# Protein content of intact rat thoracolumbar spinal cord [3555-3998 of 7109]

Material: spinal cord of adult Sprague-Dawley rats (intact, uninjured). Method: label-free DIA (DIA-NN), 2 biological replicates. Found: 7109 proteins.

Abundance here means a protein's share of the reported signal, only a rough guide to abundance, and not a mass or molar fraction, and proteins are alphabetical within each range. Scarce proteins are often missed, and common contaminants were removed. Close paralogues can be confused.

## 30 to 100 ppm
Gene	Accession	Name
Abhd3	D4A3D4	Phospholipase ABHD3
Acad10	B5DEF6	Aldehyde dehydrogenase 2 family member
Acp2	P20611	Lysosomal acid phosphatase
Acsl3	Q63151	Fatty acid CoA ligase Acsl3
Actl6a	A0A8I6AT89	Actin-like protein 6A
Adcyap1	P13589	Pituitary adenylate cyclase-activating polypeptide
Adgrb1	A0A8I5Y6L4	Adhesion G protein-coupled receptor B1
Adh5	P12711	Alcohol dehydrogenase class-3
Agap1	A0A8I6AWZ3	Arf-GAP with GTPase, ANK repeat and PH domain-containing protein 1
Aifm3	A0A8I6A793	Apoptosis-inducing factor 3
Akr1c9	P23457	3-alpha-hydroxysteroid dehydrogenase
Alg5	A0A8I6GIJ2	Dolichyl-phosphate beta-glucosyltransferase
Amigo1	Q80ZD7	Amphoterin-induced protein 1
Amt	A0A8I6A0K6	Aminomethyltransferase
Amy1	A0A8I5ZY75	Alpha-amylase
Ankrd46	Q76K24	Ankyrin repeat domain-containing protein 46
Ano8	A0A0G2K5K1	Anoctamin
Ap3s2	B0BNM6	Adaptor related protein complex 3 subunit sigma 2
Aplp1	A0A8I6AD03	Amyloid beta precursor like protein 1
Apob	Q7TMA5	Apolipoprotein B-100
App	P08592	Amyloid-beta precursor protein
Arhgef12	D3ZYR0	Rho guanine nucleotide exchange factor 12
Arhgef17	A0A0G2JXT9	Rho guanine nucleotide exchange factor 17
Arhgef4	D3ZKB4	Rho guanine nucleotide exchange factor 4
Armc9	A1A5P5	LisH domain-containing protein ARMC9
Arrb1	A0A8L2QMJ8	Beta-arrestin-1
Arvcf	B4F7F3	Splicing regulator ARVCF
Asah2	Q91XT9	Neutral ceramidase
Asb1	A0A8I5ZYZ6	Ankyrin repeat and SOCS box protein 1
Astn1	A0A8I5ZN05	Astrotactin 1
Atg2a	A0A8I6A310	Autophagy related 2A
Atg7	Q641Y5	Ubiquitin-like modifier-activating enzyme ATG7
Atg9a	Q5FWU3	Autophagy-related protein 9A
Atp13a5	A0A8I6A7V8	Cation-transporting ATPase
Baalc	Q920K5	Brain and acute leukemia cytoplasmic protein
Baiap3	A0A8I5Y6X2	BAI1-associated protein 3
Bcat2	O35854	Branched-chain-amino-acid aminotransferase, mitochondrial
Bckdk	Q00972	Branched-chain alpha-ketoacid dehydrogenase kinase
Bcl2l2	O88996	Bcl-2-like protein 2
Bcl7c	A0A8I5ZYK9	BAF chromatin remodeling complex subunit BCL7C
Bcs1l	A6JVV4	Mitochondrial chaperone BCS1
Becn1	Q91XJ1	Beclin-1
Bles03	Q566Q8	UPF0696 protein C11orf68 homolog
Bltp2	F1LSX1	Bridge-like lipid transfer protein family member 2
Bmerb1	Q5FVJ5	bMERB domain-containing protein 1
Bola1	Q06C60	BolA-like protein 1
Bscl2	A0A8I5Y6M7	Seipin
Bsdc1	D4A3M7	BSD domain containing 1
Bub3	A0A8I5ZYB5	Mitotic checkpoint protein BUB3
C4b	Q6MG90	Complement C4B
C5h1orf50	D4A7G9	Similar to human chromosome 1 open reading frame 50
Ca4	P48284	Carbonic anhydrase 4
Cacna1e	A0A0G2JVW2	Voltage-dependent R-type calcium channel subunit alpha
Cadps2	A0A8I5Y244	Calcium dependent secretion activator 2
Capn1	P97571	Calpain-1 catalytic subunit
Carm1	Q4AE70	Histone-arginine methyltransferase CARM1
Carns1	D3Z945	Carnosine synthase 1
Caskin2	D4A9T0	Caskin-2
Cav1	P41350	Caveolin-1
Ccdc127	Q6PEB9	Coiled-coil domain-containing protein 127
Ccdc85a	A0A8I6GJ51	Coiled-coil domain containing 85A
Ccdc92	D3ZBX9	Coiled-coil domain containing 92
Cdh19	F7FIC1	Cadherin 19
Cdk6	F1MA87	cyclin-dependent kinase
Cdr2	A0A8I6GL37	Cerebellar degeneration-related protein 2
Cdr2l	A0A8I6A1G1	Cerebellar degeneration-related protein 2-like
Cds2	Q91XU8	Phosphatidate cytidylyltransferase 2
Cdv3	Q5XIM5	Protein CDV3 homolog
Cers1	F7F646	Ceramide synthase 1
Cfb	G3V615	Complement factor B
Chchd5	B0BMY5	Coiled-coil-helix-coiled-coil-helix domain containing 5
Ciao1	Q5M7T1	Probable cytosolic iron-sulfur protein assembly protein CIAO1
Ciao3	Q5BK18	Cytosolic iron-sulfur assembly component 3
Ckm	A0A0G2JSP8	Creatine kinase M-type
Cldnd1	G3V674	Claudin domain-containing protein 1
Clpx	Q5U2U0	ATP-dependent clpX-like chaperone, mitochondrial
Clybl	Q5I0K3	Citramalyl-CoA lyase, mitochondrial
Cmc2	D4A471	COX assembly mitochondrial protein
Cnn2	D3ZRX9	Calponin
Cnnm1	A0A8I6G7K3	Metal transporter
Cnnm2	Q5U2P1	Metal transporter CNNM2
Cog4	A0A8I6A3P8	Conserved oligomeric Golgi complex subunit 4
Cog7	Q3T1G7	Conserved oligomeric Golgi complex subunit 7
Col2a1	P05539	Collagen alpha-1(II) chain
Colgalt1	A6K9X0	procollagen galactosyltransferase
Commd4	A0A0G2K6N9	COMM domain containing 4
Coro2a	A0A0G2QC56	Coronin
Cpeb3	A0A8I6GA10	Cytoplasmic polyadenylation element binding protein 3
Cpne2	A0A0G2K0K1	Copine-2
Cpne5	A0A8I6A0U5	Copine-5
Crip2	P36201	Cysteine-rich protein 2
Crp	Q7TMA9	C-reactive protein
Crtc1	Q157S1	CREB-regulated transcription coactivator 1
Cryaa	P24623	Alpha-crystallin A chain
Cryzl1	Q5XI39	Crystallin zeta like 1
Cstf2	A0A8J8XR33	Cleavage stimulation factor subunit 2
Cstf2t	A0A8I5ZW25	Cleavage stimulation factor subunit 2, tau variant
Ctdnep1	Q3B7T6	CTD nuclear envelope phosphatase 1
Ctif	A0A8I6AIM0	CBP80/20-dependent translation initiation factor
Cttnbp2nl	D4A8X8	CTTNBP2 N-terminal like
Cuta	Q6MGD0	Protein CutA
Cwf19l1	D3Z863	CWF19-like protein 1
Cxhxorf38	B1WBZ6	RGD1565685 protein
Cyp2s1	D4A820	Cytochrome P450
Cyth3	P97696	Cytohesin-3
Daam2	A0A0G2K988	Dishevelled associated activator of morphogenesis 2
Ddx5	Q6AYI1	Probable ATP-dependent RNA helicase DDX5
Dgkq	D3ZEY4	Diacylglycerol kinase theta
Diras1	D4A304	DIRAS family GTPase 1
Diras2	A0A8I5ZKR8	DIRAS family GTPase 2
Dnaja1	P63036	DnaJ homolog subfamily A member 1
Dnajb12	F7F4L4	DnaJ heat shock protein family (Hsp40) member B12
Dnajc17	D3ZSC8	DnaJ homolog subfamily C member 17
Dnal1	A0A8I6AFZ1	Dynein axonemal light chain 1
Dpp3	O55096	Dipeptidyl peptidase 3
Dpp4	P14740	Dipeptidyl peptidase 4
Drg2	A0A8I5ZWK0	Developmentally-regulated GTP-binding protein 2
Ears2	M0RAI4	Nondiscriminating glutamyl-tRNA synthetase EARS2, mitochondrial
Ebf3	A0A8I5ZU01	Transcription factor COE3
Elapor2	A0A8I6AGD6	Endosome-lysosome associated apoptosis and autophagy regulator family member 2
Elmo2	A0A8I6G6K9	Engulfment and cell motility 2
Emilin2	F1LXD8	EMILIN-2
ENSRNOG00000065952	A0A8I6ALW9	Ig-like domain-containing protein
ENSRNOG00000068816	A0A8I6AF38	Large ribosomal subunit protein mL50
Entpd3	A6I415	Nucleoside triphosphate diphosphohydrolase 3
Epn3	Q4V882	Epsin-3
Evl	F1M8I7	Ena/VASP-like protein
Ewsr1	A0A0G2K850	RNA-binding protein EWS
Exoc6	O54923	Exocyst complex component 6
Exosc2	D3ZBP3	Exosome complex component RRP4
Fads6	D3ZEE9	Fatty acid desaturase 6
Fahd1	Q6AYQ8	Oxaloacetate tautomerase FAHD1, mitochondrial
Faim	Q8R5H8	Fas apoptotic inhibitory molecule 1
Fam110b	Q5BJX5	Protein FAM110B
Fam89b	Q566R4	Leucine repeat adapter protein 25
Fbl	P22509	rRNA 2'-O-methyltransferase fibrillarin
Fbxl15	D4ABB4	F-box/LRR-repeat protein 15
Fdxr	P56522	NADPH:adrenodoxin oxidoreductase, mitochondrial
Fetub	Q9QX79	Fetuin-B
Fez1	P97577	Fasciculation and elongation protein zeta-1
Fgd3	A0A0G2K2U9	FYVE, RhoGEF and PH domain-containing protein 3
Fgfr1	F1LM54	Fibroblast growth factor receptor
Fgfr3	A0A0G2K210	Fibroblast growth factor receptor
Fnta	Q5RKJ4	Protein farnesyltransferase/geranylgeranyltransferase type-1 subunit alpha
Fpgt	A0A0G2K0C0	Fucose-1-phosphate guanylyltransferase
Frmd8	Q5U2R3	FERM domain-containing protein 8
G3bp1	D3ZYS7	Ras GTPase-activating protein-binding protein 1
Gab1	D3ZAL7	GRB2-associated binding protein 1
Gad2	Q05683	Glutamate decarboxylase 2
Galk2	Q5XIG6	N-acetylgalactosamine kinase
Galt	P43424	Galactose-1-phosphate uridylyltransferase
Ganc	D4A7G5	Glucosidase, alpha
Gcdh	A0A8I5ZUK9	Glutaryl-CoA dehydrogenase, mitochondrial
Gdpgp1	A0A8I5Y6P3	GDP-D-glucose phosphorylase 1
Ggact	Q4KM86	Gamma-glutamylaminecyclotransferase
Gimap8	Q4KLG2	GTPase IMAP family member 8
Gjb6	Q6AZ42	Gap junction protein
Gk	Q63060	Glycerol kinase
Glyr1	Q5RKH0	Cytokine-like nuclear factor N-PAC
Gmfg	A0A8I6GI11	Glia maturation factor
Gna13	Q6Q7Y5	Guanine nucleotide-binding protein subunit alpha-13
Gnai3	P08753	Guanine nucleotide-binding protein G(i) subunit alpha-3
Gopc	A0A8J8YNI6	Golgi-associated PDZ and coiled-coil motif-containing protein
Gpld1	G3V8B1	Phosphatidylinositol-glycan-specific phospholipase D
Grb10	P0CE43	Growth factor receptor-bound protein 10
Grhpr	A0A8J8XIM5	Glyoxylate reductase/hydroxypyruvate reductase
Gria1	P19490	Glutamate receptor 1
Grm5	P31424	Metabotropic glutamate receptor 5
Grm7	F1LWV8	Glutamate metabotropic receptor 7
Gucy1b1	P20595	Guanylate cyclase soluble subunit beta-1
Guf1	D3ZHF8	GTP binding elongation factor GUF1
Gyg1	O08730	Glycogenin-1
Habp4	A1L1K8	Intracellular hyaluronan-binding protein 4
Hapln4	D3Z9H2	Hyaluronan and proteoglycan link protein 4
Hbe2	O88753	Epsilon 2 globin
Hccs	D3ZL85	Holocytochrome c-type synthase
Hdac5	A0A8I6G4R8	Histone deacetylase
Hectd3	F1LVZ9	E3 ubiquitin-protein ligase HECTD3
Hm13	A0A8I6A6G8	Histocompatibility minor 13
Hmgb2	P52925	High mobility group protein B2
Hnrnpc	A0A140TAI3	Heterogeneous nuclear ribonucleoproteins C1/C2-like
Hpcal4	P35332	Hippocalcin-like protein 4
Hs2st1	G3V7N0	Heparan sulfate 2-O-sulfotransferase 1
Hscb	D3ZME7	Iron-sulfur cluster co-chaperone protein HscB
Hspa1a/Hspa1b	P0DMW0	Heat shock 70 kDa protein 1A
Iah1	Q711G3	Isoamyl acetate-hydrolyzing esterase 1 homolog
Idi1	O35760	Isopentenyl-diphosphate Delta-isomerase 1
Igfals	F1LRE2	Insulin-like growth factor-binding protein complex acid labile subunit
Inpp4b	Q9QWG5	Type II inositol 3,4-bisphosphate 4-phosphatase
Inpp5d	F1M981	phosphatidylinositol-3,4,5-trisphosphate 5-phosphatase
Ipo9	D4A857	Importin 9
Iqgap2	A0A8I6AM38	IQ motif containing GTPase activating protein 2
Irf2bpl	Q5EIC4	Probable E3 ubiquitin-protein ligase IRF2BPL
Irgq	A0A8I5ZUT2	Immunity-related GTPase Q
Isca2	D4A4L5	Iron-sulfur cluster assembly 2 homolog, mitochondrial
Iscu	B2RZ79	Iron-sulfur cluster assembly enzyme ISCU
Ist1	A0A8I6AJP9	IST1 homolog
Itgb3	Q8R2H2	Integrin beta-3
Itih1	F7EYX4	Inter-alpha-trypsin inhibitor heavy chain H1
Itih4	Q5EBC0	Inter-alpha-trypsin inhibitor heavy chain 4
Itpr3	Q63269	Inositol 1,4,5-trisphosphate-gated calcium channel ITPR3
Kcnab3	Q63494	Voltage-gated potassium channel subunit beta-3
Kcnip3	Q9JM47	Calsenilin
Kiaa0930	A0A8L2QM38	KIAA0930 homolog
Kifbp	Q4G074	KIF-binding protein
Kndc1	D4A8Q2	Kinase non-catalytic C-lobe domain-containing protein 1
Lactb	D3ZFJ6	Serine beta-lactamase-like protein LACTB, mitochondrial
Lamtor4	D4AD29	Ragulator complex protein LAMTOR4
Lclat1	D3ZFF4	Lysocardiolipin acyltransferase 1
Lig3	A0A096MKE9	DNA ligase
Lipa	Q64194	Lysosomal acid lipase/cholesteryl ester hydrolase
Lman1	Q62902	Protein ERGIC-53
Lmbrd2	D3ZUP8	LMBR1 domain containing 2
Lmf1	A0A8I6ABF2	Lipase maturation factor
Lmf2	A1L1J9	Lipase maturation factor 2
Lrrc46	Q6AXZ2	Leucine-rich repeat-containing protein 46
Lsm2	A0A0G2K8Q7	U6 snRNA-associated Sm-like protein LSm2
Lyrm9	B2RZD7	LYR motif-containing protein 9
Macrod2	A0A8I5ZYG2	Mono-ADP ribosylhydrolase 2
Mad1l1	A0A8I6A596	Mitotic spindle assembly checkpoint protein MAD1
Magi3	Q9JK71	Membrane-associated guanylate kinase, WW and PDZ domain-containing protein 3
Magoh	Q27W02	Protein mago nashi homolog
Mal2	Q7TPB7	MAL2A
Man2a2	D4A4J3	Alpha-mannosidase
Map3k4	A0A8I5ZUS1	Mitogen-activated protein kinase kinase kinase 4
Map6d1	D3ZT16	MAP6 domain containing 1
Mapk8	A0A8I6B4F5	Stress-activated protein kinase JNK
Mark3	Q8VHF0	MAP/microtubule affinity-regulating kinase 3
Mb21d2	D4ACS3	Nucleotidyltransferase MB21D2
Mblac2	D4A249	Acyl-coenzyme A thioesterase MBLAC2
Mccc1	Q5I0C3	Methylcrotonoyl-CoA carboxylase subunit alpha, mitochondrial
Mettl1	A0A8I6AXQ2	tRNA (guanine-N(7)-)-methyltransferase
Micu2	F1LMJ8	Mitochondrial calcium uptake 2
Mios	D3Z9C0	GATOR2 complex protein MIOS
Mix23	A0A8I5ZWL7	Protein MIX23
Mknk1	Q4G050	MAP kinase-interacting serine/threonine-protein kinase 1
Mospd1	Q5RJS6	Motile sperm domain-containing protein 1
Mras	P97538	Ras-related protein M-Ras
Mrpl19	D4A4A9	Large ribosomal subunit protein bL19m
Mrpl22	P0C2C0	Large ribosomal subunit protein uL22m
Mrpl47	F7EW23	Large ribosomal subunit protein uL29m
Msmo1	O35532	Methylsterol monooxygenase 1
Mtap	A0A0G2K583	S-methyl-5'-thioadenosine phosphorylase
Mtmr10	G3V810	Myotubularin-related protein 10
Mtpap	D3ZPN5	Mitochondrial poly(A) polymerase
Mtus2	A0A0G2K4U7	Microtubule associated scaffold protein 2
Mtx1	A0A0G2JU49	Metaxin-1
Mydgf	A0A8I5ZTQ0	Myeloid-derived growth factor
Myorg	D4AE63	Myogenesis-regulating glycosidase
Nadsyn1	Q812E8	Glutamine-dependent NAD(+) synthetase
Nat8l	D3ZVU9	N-acetylaspartate synthetase
Naxe	B0BNM1	NAD(P)H-hydrate epimerase
Nckap1l	A0A0G2JUF9	NCK associated protein 1 like
Ncln	Q5XIA1	BOS complex subunit NCLN
Ncs1	P62168	Neuronal calcium sensor 1
Nf2	Q63648	Merlin
Nipa1	F1M5J3	NIPA magnesium transporter 1
Nipal4	D3ZA72	NIPA-like domain containing 4
Nmt2	A0A8I5ZLL5	Glycylpeptide N-tetradecanoyltransferase
Nova1	A0A8I6G9C1	NOVA alternative splicing regulator 1
Nqo1	P05982	NAD(P)H dehydrogenase [quinone] 1
Nr3c1	P06536	Glucocorticoid receptor
Nrxn3	Q07310	Neurexin-3
Nsdhl	Q5PPL3	Sterol-4-alpha-carboxylate 3-dehydrogenase, decarboxylating
Nt5dc2	Q6Q0N3	5'-nucleotidase domain-containing protein 2
Ntmt1	A0A8I5ZZE9	N-terminal Xaa-Pro-Lys N-methyltransferase 1
Ntn1	Q924Z9	Netrin-1
Ntng1	A0A8I5YBS1	Netrin G1
Nudt14	D4A1D4	Uridine diphosphate glucose pyrophosphatase NUDT14
Nudt5	Q6AY63	ADP-sugar pyrophosphatase
Numb	Q2LC84	Protein numb homolog
Nup153	P49791	Nuclear pore complex protein Nup153
Osbp2	A0A8I5ZR95	Oxysterol-binding protein
Osgep	Q9WVS2	tRNA N6-adenosine threonylcarbamoyltransferase
Otud6b	D3ZGY2	ubiquitinyl hydrolase 1
Pabpc1l2b	A0A8I5ZSJ2	RRM domain-containing protein
Pabpn1	A0A8I6A5F1	Polyadenylate-binding protein 2
Palld	A0A8I6ADH4	Palladin
Papss1	A0A0G2K0L0	Bifunctional 3'-phosphoadenosine 5'-phosphosulfate synthase 1
Pde4d	P14270	3',5'-cyclic-AMP phosphodiesterase 4D
Pdpk1	O55173	3-phosphoinositide-dependent protein kinase 1
Pds5a	A4L9P7	Sister chromatid cohesion protein PDS5 homolog A
Pdxk	O35331	Pyridoxal kinase
Peli2	A0A8I5YCN0	Pellino E3 ubiquitin protein ligase family member 2
Pelo	Q5XIP1	Protein pelota homolog
Pepd	Q5I0D7	Xaa-Pro dipeptidase
Pgghg	D3ZY02	Protein-glucosylgalactosylhydroxylysine glucosidase
Pgrmc1	P70580	Membrane-associated progesterone receptor component 1
Phactr1	P62024	Phosphatase and actin regulator 1
Phex	G3V723	Phosphate regulating endopeptidase X-linked
Pigk	A0A8I6A6T0	GPI-anchor transamidase
Pigt	A0A8I6GIH3	Phosphatidylinositol glycan anchor biosynthesis, class T
Pik3r4	P0C0R5	Phosphoinositide 3-kinase regulatory subunit 4
Pip4p1	Q5PPM8	Type 1 phosphatidylinositol 4,5-bisphosphate 4-phosphatase
Pip4p2	Q4V888	Type 2 phosphatidylinositol 4,5-bisphosphate 4-phosphatase
Pla2g4a	P50393	Cytosolic phospholipase A2
Plaa	P54319	Phospholipase A-2-activating protein
Plbd2	Q4QQW8	Putative phospholipase B-like 2
Plcb3	A0A8I5ZLC4	1-phosphatidylinositol 4,5-bisphosphate phosphodiesterase
Plpp3	P97544	Phospholipid phosphatase 3
Plppr3	Q7TMB0	Phospholipid phosphatase-related protein type 3
Pmm1	A6HT35	Phosphomannomutase
Pnkp	A0A0G2JUH4	Bifunctional polynucleotide phosphatase/kinase
Pnpt1	A0A8I5ZRL9	polyribonucleotide nucleotidyltransferase
Polr2m	Q91XQ4	DNA-directed RNA polymerase II subunit GRINL1A
Ppcs	D4A6X7	Phosphopantothenate--cysteine ligase
Ppfia1	A0A1B0GWS0	PTPRF interacting protein alpha 1
Ppp2r2c	P97888	Serine/threonine-protein phosphatase 2A 55 kDa regulatory subunit B gamma isoform
Ppp4r4	A0A8I5ZPK8	Serine/threonine-protein phosphatase 4 regulatory subunit 4
Prelid3a	D3ZAN9	PRELI domain containing 3A
Prkcg	P63319	Protein kinase C gamma type
Prpf19	Q9JMJ4	Pre-mRNA-processing factor 19
Prps1	P60892	Ribose-phosphate pyrophosphokinase 1
Psen2	O88777	Presenilin-2
Psph	Q5M819	Phosphoserine phosphatase
Ptbp1	Q00438	Polypyrimidine tract-binding protein 1
Ptpn1	P20417	Tyrosine-protein phosphatase non-receptor type 1
Ptpn9	Q641Z2	Tyrosine-protein phosphatase non-receptor type 9
Puf60	A0A8I5ZME8	Poly(U)-binding-splicing factor PUF60
Purg	D3ZYS1	Purine-rich element binding protein G
Qars1	Q66H61	Glutamine--tRNA ligase
Rab31	Q6GQP4	Ras-related protein Rab-31
Rab35	Q5U316	Ras-related protein Rab-35
Rab5b	A1L1J8	small monomeric GTPase
Ranbp9	A0A8I5Y176	RAN binding protein 9
Rcc1	A0A8I5ZMN7	Regulator of chromosome condensation
Rer1	Q498C8	Protein RER1
Ret	G3V9H8	Proto-oncogene tyrosine-protein kinase receptor Ret
Rhoq	Q9JJL4	Rho-related GTP-binding protein RhoQ
Rmnd5a	D3ZWU9	Required for meiotic nuclear division 5 homolog A
Rnf25	D3ZQ26	E3 ubiquitin-protein ligase RNF25
Rnps1	Q6AYK1	RNA-binding protein with serine-rich domain 1
Robo2	F1M950	Roundabout guidance receptor 2
Rogdi	Q4V7D2	Protein rogdi homolog
Rpa2	Q63528	Replication protein A 32 kDa subunit
Rpia	D4A7L6	Ribose-5-phosphate isomerase
Rpl12	P23358	Large ribosomal subunit protein uL11
Rpl14	Q63507	Large ribosomal subunit protein eL14
Rpl22l1	A6IHJ4	Ribosomal protein L22 like 3
Rpl3	P21531	Large ribosomal subunit protein uL3
Rps2	P27952	Small ribosomal subunit protein uS5
Rps27	Q71TY3	Small ribosomal subunit protein eS27
Rtn4ip1	A6K6W3	NAD(P)H oxidoreductase RTN4IP1, mitochondrial
S1pr1	P48303	Sphingosine 1-phosphate receptor 1
Sash1	A0A8I6GLI1	SAM and SH3 domain-containing protein 1
Scaf11	D4ABH1	SR-related CTD-associated factor 11
Scn3b	Q9JK00	Sodium channel regulatory subunit beta-3
Sco2	A0A8I5ZWG1	Thymidine phosphorylase
Sec13	Q5XFW8	Protein SEC13 homolog
Serpinb10	G3V6B2	Serpin B10
Sh3bgrl1	A0A8I6GHH3	SH3 domain-binding glutamic acid-rich-like protein 1
Sh3bgrl2	A0A0G2K8I0	SH3 domain-binding glutamic acid-rich-like protein
Shc2	O70142	SHC-transforming protein 2
Shisa9	A0A8I6ACW8	Shisa family member 9
Sipa1l1	O35412	Signal-induced proliferation-associated 1-like protein 1
Slc20a2	Q63488	Sodium-dependent phosphate transporter 2
Slc25a13	F1LZW6	Electrogenic aspartate/glutamate antiporter SLC25A13, mitochondrial
Slc25a24	F7EXY7	Mitochondrial adenyl nucleotide antiporter SLC25A24
Slc29a1	O54698	Equilibrative nucleoside transporter 1
Slc2a3	A0A0G2JT05	Solute carrier family 2, facilitated glucose transporter member 3
Slc30a3	Q6QIX3	Probable proton-coupled zinc antiporter SLC30A3
Slc8a3	P70549	Sodium/calcium exchanger 3
Smarca4	Q8K1P7	SWI/SNF-related matrix-associated actin-dependent regulator of chromatin subfamily A member 4
Smc2	D4A5Q2	Structural maintenance of chromosomes protein
Snrpb2	A0A8I6GAM2	Small nuclear ribonucleoprotein polypeptide B2
Snrpd1	A6KNE7	Small nuclear ribonucleoprotein Sm D1
Snrpd3	A0A8I6AKJ4	Small nuclear ribonucleoprotein Sm D3
Snupn	Q68FP5	Snurportin-1
Snx12	A0A096MJN6	Sorting nexin 12
Snx14	A0A8I5YBU7	Sorting nexin-14
Sowahc	A0A8I5ZZT6	Sosondowah ankyrin repeat domain family member C
Spag9	E9PSJ4	C-Jun-amino-terminal kinase-interacting protein 4
Spata13	D3ZWB4	Spermatogenesis associated 13
Specc1l	Q2KN99	Cytospin-A
Spns1	Q2YDU8	Protein spinster homolog 1
Srgap2	D4A208	SLIT-ROBO Rho GTPase-activating protein 2
Srrm1	A0A8I5ZV38	Serine/arginine repetitive matrix protein 1
Srsf6	G3V6S8	Serine/arginine-rich splicing factor 6
Ssh2	A0A8I6APG2	protein-serine/threonine phosphatase
Ssu72	Q4KLK9	RNA polymerase II subunit A C-terminal domain phosphatase SSU72
Stat2	A0A0G2K9T9	Signal transducer and activator of transcription
Stau1	Q9ET50	Double-stranded RNA-binding protein Staufen homolog 1
Strada	G3V9L2	STE20-related kinase adapter protein alpha
Strn4	F1M6V8	Striatin-4
Sts	P15589	Steryl-sulfatase
Sult1a1	P17988	Sulfotransferase 1A1
Supt16h	A0A8I5ZJ57	FACT complex subunit
Supt5h	A0A1W2Q689	Transcription elongation factor SPT5
Svop	Q9Z2I7	Synaptic vesicle 2-related protein
Swap70	D3ZRE7	Switch-associated protein 70
Syne2	A0A8I5ZNW6	Nesprin-2
Tardbp	A0A8I6GLU8	TAR DNA-binding protein 43
Tbc1d15	F7EZ89	TBC1 domain family member 15
Tbk1	D4A7D3	Serine/threonine-protein kinase TBK1
Tesc	A0A8I5Y9W2	Calcineurin B homologous protein 3
Tfb1m	Q811P6	Dimethyladenosine transferase 1, mitochondrial
Tgfbi	D4A8G5	Transforming growth factor-beta-induced protein ig-h3
Them6	Q5XIE1	Protein THEM6
Thoc2	A0A0G2K8V3	THO complex subunit 2
Timm8b	P62078	Mitochondrial import inner membrane translocase subunit Tim8 B
Tlcd3b	B1WBX0	TLC domain containing 3B
Tmed10	A0A8L2Q4S6	Transmembrane p24 trafficking protein 10
Tmed7	D3ZTX0	Transmembrane emp24 domain-containing protein 7
Tmem245	D3ZXD8	Transmembrane protein 245
Tmem30a	Q6AY41	Cell cycle control protein 50A
Tmem63c	D3ZNF5	Osmosensitive cation channel TMEM63C
Tpcn1	Q9WTN5	Two pore calcium channel protein 1
Tpk1	A0A8I6A5F8	Thiamine pyrophosphokinase
Trappc14	A0A0G2KAX2	Trafficking protein particle complex subunit 14
Trim29	A0A0G2K659	Tripartite motif-containing protein 29
Trim3	A0A8I5ZWR8	RING-type E3 ubiquitin transferase
Tsg101	Q6IRE4	Tumor susceptibility gene 101 protein
Ttc1	Q66H09	Tetratricopeptide repeat protein 1
Ttc33	A0A8I6AW11	Tetratricopeptide repeat domain 33
Ttc39b	D3ZC96	Tetratricopeptide repeat protein 39B
Tut7	A0A8I6GE00	RNA uridylyltransferase
Txndc12	Q498E0	Thioredoxin domain-containing protein 12
Ubap1	Q5XIS7	Ubiquitin-associated protein 1
Ube2d1	D3ZDK2	Ubiquitin-conjugating enzyme E2 D1
Ubl4a	B2GV38	Ubiquitin-like protein 4A
Ubr7	F7F1G3	Putative E3 ubiquitin-protein ligase UBR7
Ubxn1	A0A8I6A9Z6	UBX domain-containing protein 1
Uchl5	A0A8I6GL10	Ubiquitin carboxyl-terminal hydrolase
Uckl1	A0A8I5Y757	Uridine-cytidine kinase
Uevld	F1M0M3	UEV and lactate/malate dehyrogenase domains
Unc45a	Q32PZ3	Protein unc-45 homolog A
Upp1	F7F0D5	Uridine phosphorylase
Uvrag	D3ZKE1	UV radiation resistance associated
Vasp	F7EWC1	Vasodilator-stimulated phosphoprotein
Vmac	Q6QZQ4	Vimentin-type intermediate filament-associated coiled-coil protein
Vtn	Q7TQ11	Aa1018
Washc2	Q80X08	WASH complex subunit 2
Wbp11	Q5PQQ2	WW domain-binding protein 11
Wipf2	D3ZUD3	WAS/WASL interacting protein family, member 2
Wnk1	A0A0G2K3A0	non-specific serine/threonine protein kinase
Wwox	A0A8I6AEI3	WW domain-containing oxidoreductase
Xrn1	D4ABN8	5'-3' exoribonuclease 1
Xrn2	A0A8I5ZUU8	5'-3' exoribonuclease
Ythdf3	A0A8I6ACC2	YTH domain-containing family protein
Zfp706	A0A0G2K1A1	Zinc finger protein 706
Zfr2	A0A8I5Y1D0	Zinc finger RNA binding protein 2
Zfyve27	Q6P7B7	Protrudin
Zhx2	Q80VX4	Zinc fingers and homeoboxes protein 2
Znrd2	D3ZG88	Zinc ribbon domain containing 2